# yejL – UPF0352 protein YejL, Escherichia coli

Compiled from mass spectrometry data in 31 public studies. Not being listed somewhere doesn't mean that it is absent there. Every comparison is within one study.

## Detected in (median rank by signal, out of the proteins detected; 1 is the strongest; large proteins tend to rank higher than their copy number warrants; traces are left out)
* cultured cells; rank 750 of 1900 (29 studies, middle half 630 to 1000)
* cultured cells (Escherichia coli with Eggerthella lenta); rank 680 of 1300 (1 study)
* cultured cells (Escherichia coli with Escherichia virus T7); rank 1100 of 2700 (1 study)

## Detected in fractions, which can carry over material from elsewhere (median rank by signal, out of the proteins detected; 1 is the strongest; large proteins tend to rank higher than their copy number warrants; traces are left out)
* cultured cells, insoluble fraction; rank 360 of 2200 (1 study)
* cultured cells, soluble fraction; rank 530 of 2100 (1 study)

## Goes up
* aerobic vs anaerobic growth, wild type — Escherichia coli K-12 MG1655 cells grown in MOPS glucose minimal medium — 1.7x (n=3)
* nitroxoline-resistant mutant M7 vs wild type — Escherichia coli ATCC 25922 grown to early stationary phase in Mueller-Hinton broth — 1.5x (n=4)

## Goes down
* argR deletion vs wild type, both in glucose plus L-arginine — Escherichia coli BW25113 cells grown in M9 minimal medium — 1.9x (n=3)